== PA4327 – Tetratricopeptide repeat protein in Pseudomonas aeruginosa ==

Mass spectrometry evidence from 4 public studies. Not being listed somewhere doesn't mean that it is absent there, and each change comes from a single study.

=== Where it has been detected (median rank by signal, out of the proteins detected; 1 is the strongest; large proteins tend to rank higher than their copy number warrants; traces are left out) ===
  cultured cells (Pseudomonas aeruginosa with Pseudomonas phage WCHPA-P1): no. 1900 of 3400 (1 study)
  cultured cells: no. 2200 of 4000 (2 studies, 1900 to 2400)

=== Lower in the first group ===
  oxaborole-resistant mutant 10 vs wild type, in Pseudomonas aeruginosa cultured in LB medium to early stationary phase: 1.6× (n=4)